# Sus scrofa IGSF3 (Immunoglobulin superfamily member 3)

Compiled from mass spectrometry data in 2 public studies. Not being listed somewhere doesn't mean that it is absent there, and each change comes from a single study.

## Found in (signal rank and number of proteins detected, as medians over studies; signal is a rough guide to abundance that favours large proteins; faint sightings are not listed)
endometrium: rank 2400 of 5100 (1 study)

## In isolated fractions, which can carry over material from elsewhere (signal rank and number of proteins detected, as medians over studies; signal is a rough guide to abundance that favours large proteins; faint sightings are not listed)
gastric parietal cells, stimulation-associated vesicles: rank 510 of 2400 (1 study)
gastric parietal cells, tubulovesicles: rank 560 of 2400 (1 study)